PE 37:1

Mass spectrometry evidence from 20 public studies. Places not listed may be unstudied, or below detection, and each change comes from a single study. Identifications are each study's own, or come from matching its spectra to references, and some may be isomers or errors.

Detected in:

- sciatic nerve (Mus musculus) | 3 studies
- cerebral cortex (Mus musculus) | 3 studies
- Huh-7 Lok cells (Homo sapiens) | 2 studies
- kidney (Mus musculus) | 2 studies
- liver (Mus musculus) | 2 studies
- skeletal muscle (Mus musculus) | 2 studies
- basal ganglia (Mus musculus) | 2 studies
- cerebellum (Mus musculus) | 2 studies
- hippocampus (Mus musculus) | 2 studies
- hypothalamus (Mus musculus) | 2 studies
- medulla (Mus musculus) | 2 studies
- midbrain (Mus musculus) | 2 studies
- olfactory bulb (Mus musculus) | 2 studies
- pons (Mus musculus) | 2 studies
- thalamus (Mus musculus) | 2 studies
- eggs (Aedes albopictus) | 1 study
- Huh7 cells (Homo sapiens) | 1 study
- GSC 8-11 cells (Homo sapiens) | 1 study
- frontal cortex (Homo sapiens) | 1 study
- small intestine (Mus musculus) | 1 study
- retina (Mus musculus) | 1 study
- blood plasma (Mus musculus) | 1 study
- dorsal root ganglion (Mus musculus) | 1 study
- epididymal adipose tissue (Mus musculus) | 1 study
- cecum (Mus musculus) | 1 study
- cecum (Mus musculus with Bacteroides thetaiotaomicron) | 1 study
- mPDAC1 cells (Mus musculus) | 1 study
- pancreatic cancer cells (Mus musculus) | 1 study
- distal colon (Rattus norvegicus) | 1 study
- colon (Rattus norvegicus) | 1 study
- intestinal neoplasm (Rattus norvegicus) | 1 study

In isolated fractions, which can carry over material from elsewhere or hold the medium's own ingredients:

- frontal cortex, extracellular vesicles (Homo sapiens) | 1 study

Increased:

- KrasG12D; Trp53-null mouse pancreatic ductal adenocarcinoma cells (mPDAC1) cultured in RPMI-1640 | lipid-depleted vs lipid-replete serum, in RPMI | 3.1-fold (n=3)

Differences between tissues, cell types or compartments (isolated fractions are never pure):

- brain regions of 92-week-old wild-type C57BL/6N mice | cerebellum vs cerebral cortex | 1.7-fold lower (n=16)